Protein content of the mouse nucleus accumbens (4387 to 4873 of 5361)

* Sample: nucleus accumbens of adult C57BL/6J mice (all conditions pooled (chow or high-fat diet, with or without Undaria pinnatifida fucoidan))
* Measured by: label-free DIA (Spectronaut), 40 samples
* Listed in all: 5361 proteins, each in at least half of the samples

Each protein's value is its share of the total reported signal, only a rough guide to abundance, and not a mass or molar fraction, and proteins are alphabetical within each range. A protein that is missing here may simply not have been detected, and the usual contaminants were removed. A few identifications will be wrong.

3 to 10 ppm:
gene,protein id,protein
2410002F23Rik,A0A087WSJ7,Protein 2410002F23Rik
8030462N17Rik,Q0VAW6,Protein 8030462N17Rik
Aar2,Q9D2V5,Protein AAR2 homolog
Aars2,Q14CH7,"Alanine--tRNA ligase, mitochondrial"
Aasdhppt,Q9CQF6,L-aminoadipate-semialdehyde dehydrogenase-phosphopantetheinyl transferase
Abca7,Q91V24,ATP-binding cassette sub-family A member 7
Abca8b,Q8K440,ABC-type organic anion transporter ABCA8B
Abcb9,Q9JJ59,ABC-type oligopeptide transporter ABCB9
Abcc4,E9Q236,ATP-binding cassette sub-family C member 4
Abcd3,P55096,ATP-binding cassette sub-family D member 3
Abi3,Q8BYZ1,ABI gene family member 3
Acap3,A2ADA6,Protein Acap3
Adar,Q99MU3,Double-stranded RNA-specific adenosine deaminase
Adarb1,Q91ZS8,Double-stranded RNA-specific editase 1
Adck5,Q80V03,Uncharacterized aarF domain-containing protein kinase 5
Adcy8,P97490,Adenylate cyclase type 8
Adgrb3,Q80ZF8,Adhesion G protein-coupled receptor B3
Adnp,Q9Z103,Activity-dependent neuroprotector homeobox protein
Ago3,Q8CJF9,Protein argonaute-3
Agt,P11859,Angiotensinogen
Ahsa2,Q8N9S3,Activator of 90 kDa heat shock protein ATPase homolog 2
Akap1,O08715,"A-kinase anchor protein 1, mitochondrial"
Akap7,O55074,A-kinase anchor protein 7 isoform alpha
Aldh16a1,Q571I9,Aldehyde dehydrogenase family 16 member A1
Amfr,Q9R049,E3 ubiquitin-protein ligase AMFR
Ankh,Q9JHZ2,Mineralization regulator ANKH
Ankib1,Q6ZPS6,Ankyrin repeat and IBR domain-containing protein 1
Aoc3,O70423,Amine oxidase [copper-containing] 3
Apaf1,O88879,Apoptotic protease-activating factor 1
Arap2,Q8BZ05,"Arf-GAP with Rho-GAP domain, ANK repeat and PH domain-containing protein 2"
Arhgap25,Q8BYW1,Rho GTPase-activating protein 25
Arid1a,A2BH40,AT-rich interactive domain-containing protein 1A
Arid1b,E9Q4N7,AT-rich interactive domain-containing protein 1B
Arl2bp,Q9D385,ADP-ribosylation factor-like protein 2-binding protein
Armc9,Q9D2I5,LisH domain-containing protein ARMC9
Arrb2,Q91YI4,Beta-arrestin-2
Asb6,Q91ZU1,Ankyrin repeat and SOCS box protein 6
Ash2l,Q91X20,Set1/Ash2 histone methyltransferase complex subunit ASH2
Asph,Q8BSY0,Aspartyl/asparaginyl beta-hydroxylase
Asphd1,Q2TA57,Aspartate beta-hydroxylase domain-containing protein 1
Atg14,Q8CDJ3,Beclin 1-associated autophagy-related key regulator
Atg4c,Q811C2,Cysteine protease ATG4C
B4gat1,Q8BWP8,"Beta-1,4-glucuronyltransferase 1"
Baiap3,Q80TT2,BAI1-associated protein 3
Bbs1,Q3V3N7,BBSome complex member BBS1
Bckdk,O55028,Branched-chain alpha-ketoacid dehydrogenase kinase
Bcl7b,Q921K9,B-cell CLL/lymphoma 7 protein family member B
Bok,O35425,Bcl-2-related ovarian killer protein
Brd3,Q8K2F0,Bromodomain-containing protein 3
C1qc,Q02105,Complement C1q subcomponent subunit C
C1qtnf4,Q8R066,Complement C1q tumor necrosis factor-related protein 4
Ca4,Q64444,Carbonic anhydrase 4
Cacng2,O88602,Voltage-dependent calcium channel gamma-2 subunit
Capg,P24452,Macrophage-capping protein
Cast,P51125,Calpastatin
Castor1,Q9CWQ8,Cytosolic arginine sensor for mTORC1 subunit 1
Ccdc47,Q9D024,PAT complex subunit CCDC47
Ccdc91,Q9D8L5,Coiled-coil domain-containing protein 91
Cd34,Q64314,Hematopoietic progenitor cell antigen CD34
Cd99l2,Q8BIF0,CD99 antigen-like protein 2
Cdh4,P39038,Cadherin-4
Cdh6,P97326,Cadherin-6
Cdk11b,P24788,Cyclin-dependent kinase 11B
Cdk17,Q8K0D0,Cyclin-dependent kinase 17
Cdk19/Cdk8,Q8BWD8,Cyclin-dependent kinase 19
Cdk5rap3,Q99LM2,CDK5 regulatory subunit-associated protein 3
Celf5,D3Z4T1,Protein Celf5
Cers1,P27545,Ceramide synthase 1
Cherp,Q8CGZ0,Calcium homeostasis endoplasmic reticulum protein
Chka,O54804,Choline kinase alpha
Cic,Q924A2,Protein capicua homolog
Clec16a,Q80U30,Protein CLEC16A
Clptm1l,Q8BXA5,Lipid scramblase CLPTM1L
Cnn2,Q08093,Calponin-2
Cnnm2,Q3TWN3,Metal transporter CNNM2
Commd7,Q8BG94,COMM domain-containing protein 7
Cox6a1,P43024,"Cytochrome c oxidase subunit 6A1, mitochondrial"
Cpm,Q80V42,Carboxypeptidase M
Cradd,O88843,Death domain-containing protein CRADD
Creb1,Q01147,Cyclic AMP-responsive element-binding protein 1
Csmd2,V9GX34,Protein Csmd2
Ctcf,Q61164,Transcriptional repressor CTCF
Ctsz,Q9WUU7,Cathepsin Z
Cttnbp2nl,Q99LJ0,CTTNBP2 N-terminal-like protein
Ctu1,Q99J10,Cytoplasmic tRNA 2-thiolation protein 1
Cwf19l1,Q8CI33,CWF19-like protein 1
Cxxc1,Q9CWW7,CXXC-type zinc finger protein 1
Cybc1,Q3TYS2,Cytochrome b-245 chaperone 1
D17h6s53e,Q9Z1R4,Uncharacterized protein C6orf47 homolog
Dcakd,Q8BHC4,Dephospho-CoA kinase domain-containing protein
Dcun1d2,Q8BZJ7,DCN1-like protein 2
Dcun1d3,Q8K0V2,DCN1-like protein 3
Dcun1d4,Q8CCA0,DCN1-like protein 4
Dcun1d5,Q9CXV9,DCN1-like protein 5
Ddrgk1,Q80WW9,DDRGK domain-containing protein 1
Dennd1a,Q8K382,DENN domain-containing protein 1A
Dennd4c,A6H8H2,DENN domain-containing protein 4C
Dennd5b,A2RSQ0,DENN domain-containing protein 5B
Dhcr24,Q8VCH6,Delta(24)-sterol reductase
Dhrs7b,Q99J47,Dehydrogenase/reductase SDR family member 7B
Dhx30,Q99PU8,ATP-dependent RNA helicase DHX30
Dnajb12,Q9QYI4,DnaJ homolog subfamily B member 12
Dnajb5,A2AG30,"DnaJ (Hsp40) homolog, subfamily B, member 5, isoform CRA_a"
Dnmt1,P13864,DNA (cytosine-5)-methyltransferase 1
Doc2b,P70169,Double C2-like domain-containing protein beta
Dpf1,Q9QX66,Zinc finger protein neuro-d4
Dusp14,Q9JLY7,Dual specificity protein phosphatase 14
Dyrk1a,Q61214,Dual specificity tyrosine-phosphorylation-regulated kinase 1A
Echdc2,Q3TLP5,"Enoyl-CoA hydratase domain-containing protein 2, mitochondrial"
Ecsit,Q9QZH6,"Evolutionarily conserved signaling intermediate in Toll pathway, mitochondrial"
Eeig2,Q8BQS4,EEIG family member 2
Eif5a2,Q8BGY2,Eukaryotic translation initiation factor 5A-2
Emc3,Q99KI3,ER membrane protein complex subunit 3
Emc8,O70378,ER membrane protein complex subunit 8
Eml6,Q5SQM0,Echinoderm microtubule-associated protein-like 6
Enpp1,P06802,Ectonucleotide pyrophosphatase/phosphodiesterase family member 1
Ensa,P60840,Alpha-endosulfine
Entpd5,Q9WUZ9,Ectonucleoside triphosphate diphosphohydrolase 5
Entpd6,Q3U0P5,Ectonucleoside triphosphate diphosphohydrolase 6
Ephb6,O08644,Ephrin type-B receptor 6
Ercc4,Q9QZD4,DNA repair endonuclease XPF
Ermp1,Q3UVK0,Endoplasmic reticulum metallopeptidase 1
Esam,Q925F2,Endothelial cell-selective adhesion molecule
Etl4,D3Z781,Sickle tail protein
Exosc2,Q8VBV3,Exosome complex component RRP4
Exosc4,Q921I9,Exosome complex component RRP41
Exosc8,Q9D753,Exosome complex component RRP43
F13a1,Q8BH61,Coagulation factor XIII A chain
F2,P19221,Prothrombin
Fads1,Q920L1,Acyl-CoA (8-3)-desaturase
Fads2,Q9Z0R9,Acyl-CoA 6-desaturase
Fam131b,E9Q8P8,Protein FAM131B
Fam13c,Q9DBR2,Protein FAM13C
Fam89b,Q9QUI1,Leucine repeat adapter protein 25
Fam98a,Q3TJZ6,Protein FAM98A
Fastkd2,Q922E6,"FAST kinase domain-containing protein 2, mitochondrial"
Fbxo42,Q6PDJ6,F-box only protein 42
Fbxo44,Q8BK26,F-box only protein 44
Fbxw5,Q9QXW2,F-box/WD repeat-containing protein 5
Fermt3,Q8K1B8,Fermitin family homolog 3
Fgfr1,P16092,Fibroblast growth factor receptor 1
Fhip2b,Q80YR2,FHF complex subunit HOOK-interacting protein 2B
Fhl2,O70433,Four and a half LIM domains protein 2
Fig4,Q91WF7,Polyphosphoinositide phosphatase
Fip1l1,Q9D824,Pre-mRNA 3'-end-processing factor FIP1
Flii,Q9JJ28,Protein flightless-1 homolog
Fmc1,Q9CR13,Protein FMC1 homolog
Fmod,P50608,Fibromodulin
Fmr1,D3Z6U8,Fragile X mental retardation protein 1 homolog
Fn1,P11276,Fibronectin
Focad,A2AKG8,Focadhesin
Foxp1,P58462,Forkhead box protein P1
Frmd8,Q3UFK8,FERM domain-containing protein 8
Galnt2,Q6PB93,Polypeptide N-acetylgalactosaminyltransferase 2
Gan,Q8CA72,Gigaxonin
Garem1,Q3UFT3,GRB2-associated and regulator of MAPK protein
Gatad2b,Q8VHR5,Transcriptional repressor p66-beta
Gemin5,Q8BX17,Gem-associated protein 5
Gfra1,P97785,GDNF family receptor alpha-1
Ggt5,Q9Z2A9,Glutathione hydrolase 5 proenzyme
Gid8,Q9D7M1,Glucose-induced degradation protein 8 homolog
Gls2,Q571F8,"Glutaminase liver isoform, mitochondrial"
Gm16286,Q9CQX6,"MCG141091, isoform CRA_a"
Gnpnat1,Q9JK38,Glucosamine 6-phosphate N-acetyltransferase
Gpn1,Q8VCE2,GPN-loop GTPase 1
Gpr151,Q7TSN6,G-protein coupled receptor 151 protein
Gpx3,P46412,Glutathione peroxidase 3
Grb10,Q60760,Growth factor receptor-bound protein 10
Grk5,Q8VEB1,G protein-coupled receptor kinase 5
Grm7,Q68ED2,Metabotropic glutamate receptor 7
Gstm4,Q8R5I6,Glutathione S-transferase Mu 4
Gstt2,Q61133,Glutathione S-transferase theta-2
Gtf2b,P62915,Transcription initiation factor IIB
Gtf2f1,Q3THK3,General transcription factor IIF subunit 1
Hax1,O35387,HCLS1-associated protein X-1
Hdac3,O88895,Histone deacetylase 3
Heatr3,Q8BQM4,HEAT repeat-containing protein 3
Hexd,Q3U4H6,Hexosaminidase D
Hsd17b7,O88736,3-keto-steroid reductase/17-beta-hydroxysteroid dehydrogenase 7
Hycc1,Q6P9N1,Hyccin
Hykk,Q5U5V2,Hydroxylysine kinase
Ids,Q08890,Iduronate 2-sulfatase
Igf1r,Q60751,Insulin-like growth factor 1 receptor
Ighg3,P03987,Ig gamma-3 chain C region
Igkv10-96,P01644,Ig kappa chain V-V region HP R16.7
Igsf1,Q7TQA1,Immunoglobulin superfamily member 1
Ikbkb,Q5D0E0,Ikbkb protein
Il18,P70380,Interleukin-18
Il6st,Q00560,Interleukin-6 receptor subunit beta
Inpp4b,Q6P1Y8,"Type II inositol 3,4-bisphosphate 4-phosphatase"
Inpp5b,Q8K337,"Type II inositol 1,4,5-trisphosphate 5-phosphatase"
Inpp5k,Q8C5L6,Inositol polyphosphate 5-phosphatase K
Ip6k1,Q6PD10,Inositol hexakisphosphate kinase 1
Ipo13,Q8K0C1,Importin-13
Ireb2,Q811J3,Iron-responsive element-binding protein 2
Irf2bp2,E9Q1P8,Interferon regulatory factor 2-binding protein 2
Irf3,P70671,Interferon regulatory factor 3
Isg15,Q64339,Ubiquitin-like protein ISG15
Itga3,Q62470,Integrin alpha-3
Itgb3,O54890,Integrin beta-3
Itih1,Q61702,Inter-alpha-trypsin inhibitor heavy chain H1
Jakmip3,Q5DTN8,Janus kinase and microtubule-interacting protein 3
Jam3,Q9D8B7,Junctional adhesion molecule C
Kcna3,P16390,Potassium voltage-gated channel subfamily A member 3
Kcnab3,Q8VD73,"Potassium voltage-gated channel, shaker-related subfamily, beta member 3"
Kcnb2,A6H8H5,Potassium voltage-gated channel subfamily B member 2
Kcnc3,Q63959,Voltage-gated potassium channel KCNC3
Kctd4,Q9D7X1,BTB/POZ domain-containing protein KCTD4
Kdm3b,Q6ZPY7,Lysine-specific demethylase 3B
Khnyn,Q80U38,Protein KHNYN
Kiaa1549,Q68FD9,UPF0606 protein KIAA1549
Kptn,Q8VCX6,KICSTOR complex protein kaptin
Krit1,Q6S5J6,Krev interaction trapped protein 1
Larp4b,Q6A0A2,La-related protein 4B
Lmcd1,Q8VEE1,LIM and cysteine-rich domains protein 1
Lonp2,Q9DBN5,"Lon protease homolog 2, peroxisomal"
Lpin2,Q99PI5,Phosphatidate phosphatase LPIN2
Lrfn3,Q8BLY3,Leucine-rich repeat and fibronectin type-III domain-containing protein 3
Lrrc1,Q80VQ1,Leucine-rich repeat-containing protein 1
Lrrc75a,Q7TSF4,Leucine-rich repeat-containing protein 75A
Lrrtm1,Q8K377,Leucine-rich repeat transmembrane neuronal protein 1
Lurap1,Q9D6I9,Leucine rich adaptor protein 1
Luzp1,Q8R4U7,Leucine zipper protein 1
Lyn,P25911,Tyrosine-protein kinase Lyn
Macroh2a1,Q9QZQ8,Core histone macro-H2A.1
Magee2,Q52KG3,"Melanoma antigen, family E, 2"
Map3k4,O08648,Mitogen-activated protein kinase kinase kinase 4
Map3k5,O35099,Mitogen-activated protein kinase kinase kinase 5
Map4k3,Q99JP0,Mitogen-activated protein kinase kinase kinase kinase 3
Mapk11,Q9WUI1,Mitogen-activated protein kinase 11
Mapk14,P47811,Mitogen-activated protein kinase 14
Mark4,Q8CIP4,MAP/microtubule affinity-regulating kinase 4
Mast1,Q9R1L5,Microtubule-associated serine/threonine-protein kinase 1
Mavs,Q8VCF0,Mitochondrial antiviral-signaling protein
Mbnl2,Q8C181,Muscleblind-like protein 2
Mctp1,E9PV86,Multiple C2 and transmembrane domain-containing protein 1
Mef2a,Q60929,Myocyte-specific enhancer factor 2A
Mef2c,Q8CFN5,Myocyte-specific enhancer factor 2C
Mef2d,Q63943,Myocyte-specific enhancer factor 2D
Megf9,Q8BH27,Multiple epidermal growth factor-like domains protein 9
Mettl1,Q9Z120,tRNA (guanine-N(7)-)-methyltransferase
Mfsd4a,Q6PDC8,Major facilitator superfamily domain-containing protein 4A
Mindy3,Q9CV28,Ubiquitin carboxyl-terminal hydrolase MINDY-3
Mkln1,O89050,Muskelin
Mocos,Q14CH1,Molybdenum cofactor sulfurase
Mon1b,Q8BMQ8,Vacuolar fusion protein MON1 homolog B
Morn4,Q6PGF2,MORN repeat-containing protein 4
Mospd2,Q9CWP6,Motile sperm domain-containing protein 2
Mrpl17,Q9D8P4,Large ribosomal subunit protein bL17m
Mrpl22,Q8BU88,Large ribosomal subunit protein uL22m
Mrpl28,Q9D1B9,Large ribosomal subunit protein bL28m
Mrpl41,Q9CQN7,Large ribosomal subunit protein mL41
Mrpl47,Q8K2Y7,Large ribosomal subunit protein uL29m
Mrps10,Q80ZK0,Small ribosomal subunit protein uS10m
Mrps14,Q9CR88,Small ribosomal subunit protein uS14m
Mrps18a,Q99N85,Large ribosomal subunit protein mL66
Mrps24,Q9CQV5,Small ribosomal subunit protein uS3m
Mrps31,Q61733,Small ribosomal subunit protein mS31
Msh6,P54276,DNA mismatch repair protein Msh6
Msi1,Q61474,RNA-binding protein Musashi homolog 1
Mthfd2l,D3YZG8,"Bifunctional methylenetetrahydrofolate dehydrogenase/cyclohydrolase 2, mitochondrial"
Mtm1,Q9Z2C5,Myotubularin
Mvp,Q9EQK5,Major vault protein
Mycbp2,Q7TPH6,E3 ubiquitin-protein ligase MYCBP2
Myo6,Q64331,Unconventional myosin-VI
Nckap1l,Q8K1X4,Nck-associated protein 1-like
Ncoa1,P70365,Nuclear receptor coactivator 1
Ndor1,A2AI05,NADPH-dependent diflavin oxidoreductase 1
Ndufa3,Q9CQ91,NADH dehydrogenase [ubiquinone] 1 alpha subcomplex subunit 3
Ndufaf6,A2AIL4,"NADH dehydrogenase (ubiquinone) complex I, assembly factor 6"
Ndufs5,Q99LY9,NADH dehydrogenase [ubiquinone] iron-sulfur protein 5
Ndufv3,Q3U422,"NADH dehydrogenase [ubiquinone] flavoprotein 3, mitochondrial"
Nelfb,Q8C4Y3,Negative elongation factor B
Ngb,Q9ER97,Neuroglobin
Npdc1,Q64322,Neural proliferation differentiation and control protein 1
Nprl2,Q9WUE4,GATOR1 complex protein NPRL2
Ntaq1,Q80WB5,Protein N-terminal glutamine amidohydrolase
Nub1,P54729,NEDD8 ultimate buster 1
Nubpl,Q9CWD8,Iron-sulfur cluster transfer protein NUBPL
Nucks1,Q80XU3,Nuclear ubiquitous casein and cyclin-dependent kinase substrate 1
Nudt10/Nudt11,P0C027,Diphosphoinositol polyphosphate phosphohydrolase 3-alpha
Nup43,P59235,Nucleoporin Nup43
Nup62,Q63850,Nuclear pore glycoprotein p62
Obp1b,A2AEP0,Odorant-binding protein 1b
Olfm3,P63056,Noelin-3
Otub2,Q9CQX0,Ubiquitin thioesterase OTUB2
Otud7a,Q8R554,OTU domain-containing protein 7A
P4ha1,Q60715,Prolyl 4-hydroxylase subunit alpha-1
Pag1,Q3U1F9,Phosphoprotein associated with glycosphingolipid-enriched microdomains 1
Pak5,Q8C015,Serine/threonine-protein kinase PAK 5
Pank1,Q8K4K6,Pantothenate kinase 1
Papola,Q61183,Poly(A) polymerase alpha
Parg,O88622,Poly(ADP-ribose) glycohydrolase
Pcdh19,Q80TF3,Protocadherin-19
Pcid2,Q8BFV2,PCI domain-containing protein 2
Pcna,P17918,Proliferating cell nuclear antigen
Pcsk1,P63239,Neuroendocrine convertase 1
Pde4dip,Q80YT7,Myomegalin
Pde8b,E9PX38,"High affinity cAMP-specific and IBMX-insensitive 3',5'-cyclic phosphodiesterase 8B"
Pdlim4,P70271,PDZ and LIM domain protein 4
Pdlim7,Q3TJD7,PDZ and LIM domain protein 7
Pelp1,Q9DBD5,"Proline-, glutamic acid- and leucine-rich protein 1"
Pgam5,Q8BX10,"Serine/threonine-protein phosphatase PGAM5, mitochondrial"
Pgap1,Q3UUQ7,GPI inositol-deacylase
Pgpep1,Q9ESW8,Pyroglutamyl-peptidase 1
Phf5a,P83870,PHD finger-like domain-containing protein 5A
Phkg1,P07934,"Phosphorylase b kinase gamma catalytic chain, skeletal muscle/heart isoform"
Pigk,Q9CXY9,GPI-anchor transamidase
Pigs,Q6PD26,GPI-anchor transamidase component PIGS
Pisd,Q8BSF4,"Phosphatidylserine decarboxylase proenzyme, mitochondrial"
Pla2g6,P97819,85/88 kDa calcium-independent phospholipase A2
Plcd4,Q8K3R3,"1-phosphatidylinositol 4,5-bisphosphate phosphodiesterase delta-4"
Pld2,P97813,Phospholipase D2
Plek,Q9JHK5,Pleckstrin
Plg,P20918,Plasminogen
Pltp,P55065,Phospholipid transfer protein
Plxdc2,Q9DC11,Plexin domain-containing protein 2
Pnpla6,Q3TRM4,Patatin-like phospholipase domain-containing protein 6
Polr2b,Q8CFI7,DNA-directed RNA polymerase II subunit RPB2
Polr2c,P97760,DNA-directed RNA polymerase II subunit RPB3
Polr2h,Q923G2,"DNA-directed RNA polymerases I, II, and III subunit RPABC3"
Pomk,Q3TUA9,Protein O-mannose kinase
Ppil3,Q9D6L8,Peptidyl-prolyl cis-trans isomerase-like 3
Ppp1r10,Q80W00,Serine/threonine-protein phosphatase 1 regulatory subunit 10
Ppp1r14a,Q91VC7,Protein phosphatase 1 regulatory subunit 14A
Ppp1r14b,Q62084,Protein phosphatase 1 regulatory subunit 14B
Ppp1r16b,Q8VHQ3,Protein phosphatase 1 regulatory inhibitor subunit 16B
Ppp2r1b,Q7TNP2,Serine/threonine-protein phosphatase 2A 65 kDa regulatory subunit A beta isoform
Ppp3cc,P48455,Serine/threonine-protein phosphatase 2B catalytic subunit gamma isoform
Ppp4r2,Q0VGB7,Serine/threonine-protein phosphatase 4 regulatory subunit 2
Ppt2,O35448,Lysosomal thioesterase PPT2
Prkab1,Q9R078,5'-AMP-activated protein kinase subunit beta-1
Prkch,P23298,Protein kinase C eta type
Prkcz,Q02956,Protein kinase C zeta type
Prmt7,Q922X9,Protein arginine N-methyltransferase 7
Prom1,O54990,Prominin-1
Prpf40a,Q9R1C7,Pre-mRNA-processing factor 40 homolog A
Prpf6,Q91YR7,Pre-mRNA-processing factor 6
Psd2,Q6P1I6,PH and SEC7 domain-containing protein 2
Psme4,Q5SSW2,Proteasome activator complex subunit 4
Ptar1,E9QAB6,Protein Ptar1
Ptbp1,P17225,Polypyrimidine tract-binding protein 1
Pter,Q60866,N-acetyltaurine hydrolase
Ptgfrn,Q9WV91,Prostaglandin F2 receptor negative regulator
Ptgs1,P22437,Prostaglandin G/H synthase 1
Ptpdc1,Q6NZK8,Protein tyrosine phosphatase domain-containing protein 1
Pwp1,Q99LL5,Periodic tryptophan protein 1 homolog
Pxk,Q8BX57,PX domain-containing protein kinase-like protein
Q3TQI7,Q3TQI7,Splicing factor C9orf78 homolog
Qtrt1,Q9JMA2,Queuine tRNA-ribosyltransferase catalytic subunit 1
R3hcc1,Q8BSI6,R3H and coiled-coil domain-containing protein 1
Rab11fip2,G3XA57,Rab11 family-interacting protein 2
Rab34,Q64008,Ras-related protein Rab-34
Rabep2,Q91WG2,Rab GTPase-binding effector protein 2
Rasa2,P58069,Ras GTPase-activating protein 2
Rbm42,Q91V81,RNA-binding protein 42
Rcc1,Q8VE37,Regulator of chromosome condensation
Rdh13,Q8CEE7,Retinol dehydrogenase 13
Ret,P35546,Proto-oncogene tyrosine-protein kinase receptor Ret
Rgma,Q6PCX7,Repulsive guidance molecule A
Rhof,Q8BYP3,Rho-related GTP-binding protein RhoF
Rnf170,Q8CBG9,E3 ubiquitin-protein ligase RNF170
Rnf20,Q5DTM8,E3 ubiquitin-protein ligase BRE1A
Rnf220,Q6PDX6,E3 ubiquitin-protein ligase Rnf220
Rock1,P70335,Rho-associated protein kinase 1
Rpa3,Q9CQ71,Replication protein A 14 kDa subunit
Rpgr,Q9R0X5,X-linked retinitis pigmentosa GTPase regulator
Rpl22l1,Q9D7S7,Ribosomal protein eL22-like 1
Rpl29,P47915,Large ribosomal subunit protein eL29
Rpl8,P62918,Large ribosomal subunit protein uL2
Rpp14,J3QMX0,Ribonuclease P 14 subunit (Human)
Rragb,Q6NTA4,Ras-related GTP-binding protein B
Rufy2,Q8R4C2,RUN and FYVE domain-containing protein 2
Saal1,Q9D2C2,Protein SAAL1
Sbno1,Q689Z5,Protein strawberry notch homolog 1
Scaf4,Q7TSH6,SR-related and CTD-associated factor 4
Scg5,P12961,Neuroendocrine protein 7B2
Sco2,Q8VCL2,"Protein SCO2 homolog, mitochondrial"
Scrib,Q80U72,Protein scribble homolog
Sdf2l1,Q9ESP1,Stromal cell-derived factor 2-like protein 1
Sec11a,Q9R0P6,Signal peptidase complex catalytic subunit SEC11A
Sec11c,Q9D8V7,Signal peptidase complex catalytic subunit SEC11C
Sec14l3,Q5SQ27,SEC14-like 3 (S. cerevisiae)
Sema4f,Q9Z123,Semaphorin-4F
Sepsecs,Q6P6M7,O-phosphoseryl-tRNA(Sec) selenium transferase
Septin10,Q8C650,Septin-10
Serpina6,Q06770,Corticosteroid-binding globulin
Serpinb1b,Q8VHP7,Leukocyte elastase inhibitor B
Serpinf2,Q61247,Alpha-2-antiplasmin
Shmt1,P50431,"Serine hydroxymethyltransferase, cytosolic"
Shpk,Q9D5J6,Sedoheptulokinase
Sidt1,Q6AXF6,SID1 transmembrane family member 1
Sigmar1,O55242,Sigma non-opioid intracellular receptor 1
Sil1,Q9EPK6,Nucleotide exchange factor SIL1
Slc25a10,Q9QZD8,Mitochondrial dicarboxylate carrier
Slc25a25,A2ASZ8,Mitochondrial adenyl nucleotide antiporter SLC25A25
Slc39a7,Q31125,Zinc transporter SLC39A7
Slc4a1ap,E9PX68,Protein Slc4a1ap
Slc4a8,Q8JZR6,Electroneutral sodium bicarbonate exchanger 1
Slc7a1,Q09143,High affinity cationic amino acid transporter 1
Slc7a10,P63115,Asc-type amino acid transporter 1
Slc7a8,Q9QXW9,Large neutral amino acids transporter small subunit 2
Smap,Q9R0P4,Small acidic protein
Smarcal1,Q8BJL0,SWI/SNF-related matrix-associated actin-dependent regulator of chromatin subfamily A-like protein 1
Smchd1,Q6P5D8,Structural maintenance of chromosomes flexible hinge domain-containing protein 1
Smg5,Q6ZPY2,Nonsense-mediated mRNA decay factor SMG5
Smg9,Q9DB90,Nonsense-mediated mRNA decay factor SMG9
Smndc1,Q8BGT7,Survival of motor neuron-related-splicing factor 30
Smpd4,Q6ZPR5,Sphingomyelin phosphodiesterase 4
Smpdl3a,P70158,Cyclic GMP-AMP phosphodiesterase SMPDL3A
Smpdl3b,P58242,Acid sphingomyelinase-like phosphodiesterase 3b
Snrnp40,Q6PE01,U5 small nuclear ribonucleoprotein 40 kDa protein
Snx25,E9Q1K0,Sorting nexin-25
Snx9,Q91VH2,Sorting nexin-9
Sorcs1,Q9JLC4,VPS10 domain-containing receptor SorCS1
Spag1,Q80ZX8,Sperm-associated antigen 1
Spg21,Q9CQC8,Maspardin
Spin1,Q61142,Spindlin-1
Sptlc2,P97363,Serine palmitoyltransferase 2
Srgap1,Q91Z69,SLIT-ROBO Rho GTPase-activating protein 1
Srrm1,Q52KI8,Serine/arginine repetitive matrix protein 1
Stmn2,P55821,Stathmin-2
Stmn3,O70166,Stathmin-3
Ston2,Q8BZ60,Stonin-2
Stx3,Q64704,Syntaxin-3
Stx8,O88983,Syntaxin-8
Surf1,P09925,Surfeit locus protein 1
Swap70,Q6A028,Switch-associated protein 70
Syt11,Q9R0N3,Synaptotagmin-11
Tbc1d4,Q8BYJ6,TBC1 domain family member 4
Tbc1d8b,A3KGB4,TBC1 domain family member 8B
Tbk1,Q9WUN2,Serine/threonine-protein kinase TBK1
Tbl1x,Q9QXE7,F-box-like/WD repeat-containing protein TBL1X
Tbl2,Q9R099,Transducin beta-like protein 2
Tdrp,Q8C5P7,Testis development-related protein
Telo2,Q9DC40,Telomere length regulation protein TEL2 homolog
Tenm1,Q9WTS4,Teneurin-1
Tenm2,Q9WTS5,Teneurin-2
Tenm3,Q9WTS6,Teneurin-3
Tgfb1i1,Q62219,Transforming growth factor beta-1-induced transcript 1 protein
Tha1,Q6XPS7,L-threonine aldolase
Thoc3,Q8VE80,THO complex subunit 3
Thrap3,Q569Z6,Thyroid hormone receptor-associated protein 3
Tjp1,B9EHJ3,Tight junction protein ZO-1
Tlnrd1,Q9ERE8,Talin rod domain-containing protein 1
Tmcc1,Q69ZZ6,Transmembrane and coiled-coil domains protein 1
Tmcc2,Q80W04,Transmembrane and coiled-coil domains protein 2
Tnfaip8,Q921Z5,Tumor necrosis factor alpha-induced protein 8
Tnfrsf21,Q9EPU5,Tumor necrosis factor receptor superfamily member 21
Tnip1,Q9WUU8,TNFAIP3-interacting protein 1
Top1,Q04750,DNA topoisomerase 1
Tor2a,Q8R1J9,Torsin-2A
Trmt11,Q9CWH5,tRNA (guanine(10)-N(2))-methyltransferase TRMT11
Trmt5,Q9D0C4,tRNA (guanine(37)-N(1))-methyltransferase
Tspan14,Q8QZY6,Tetraspanin-14
Tspan15,F7BWT7,Tetraspanin-15
Ttc27,Q8CD92,Tetratricopeptide repeat protein 27
Ttc9c,Q810A3,Tetratricopeptide repeat protein 9C
Ttr,P07309,Transthyretin
Tulp3,O88413,Tubby-related protein 3
Tut1,Q8R3F9,Speckle targeted PIP5K1A-regulated poly(A) polymerase
Txlna,Q6PAM1,Alpha-taxilin
U2surp,Q6NV83,U2 snRNP-associated SURP motif-containing protein
Ube2q1,Q7TSS2,Ubiquitin-conjugating enzyme E2 Q1
Ubr2,Q6WKZ8,E3 ubiquitin-protein ligase UBR2
Ufsp1,Q9CZP0,Ufm1-specific protease 1
Unc45a,Q99KD5,Protein unc-45 homolog A
Usp13,Q5BKP2,Ubiquitin carboxyl-terminal hydrolase 13
Vhl,P40338,von Hippel-Lindau disease tumor suppressor
Vldlr,P98156,Very low-density lipoprotein receptor
Vwa1,Q8R2Z5,von Willebrand factor A domain-containing protein 1
Wdr18,Q4VBE8,WD repeat-containing protein 18
Wdr5,P61965,WD repeat-containing protein 5
Xkr4,Q5GH67,XK-related protein 4
Xrn1,P97789,5'-3' exoribonuclease 1
Yif1b,Q9CX30,Protein YIF1B
Yme1l1,O88967,ATP-dependent zinc metalloprotease YME1L1
Yod1,Q8CB27,Ubiquitin thioesterase OTU1
Zc3hc1,Q80YV2,Zinc finger C3HC-type protein 1
Zdhhc17,Q80TN5,Palmitoyltransferase ZDHHC17
Zftraf1,P0DW87,Zinc finger TRAF-type-containing protein 1
Zfyve19,Q9DAZ9,Abscission/NoCut checkpoint regulator
Zfyve9,A2A8R0,Zinc finger FYVE domain-containing protein
Zmpste24,Q80W54,CAAX prenyl protease 1 homolog
Zmym3,Q9JLM4,Zinc finger MYM-type protein 3
Znf428,Q8C1M2,Zinc finger protein 428
Znf462,B1AWL2,Zinc finger protein 462